# Mesocricetus auratus Lysosome-associated membrane glycoprotein 1 (Lamp1) [A0A1U8CEQ4]

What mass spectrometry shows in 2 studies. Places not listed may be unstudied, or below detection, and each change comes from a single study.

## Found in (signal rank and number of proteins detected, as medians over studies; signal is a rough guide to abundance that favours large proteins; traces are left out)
- BHK-21 cells — #1900 of 7000 (1 study)
- inferior colliculus — #2300 of 5000 (1 study)

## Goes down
- 4 °C cold exposure vs 37 °C, in hamster BHK-21 fibroblast cells: 1.5x (n=4)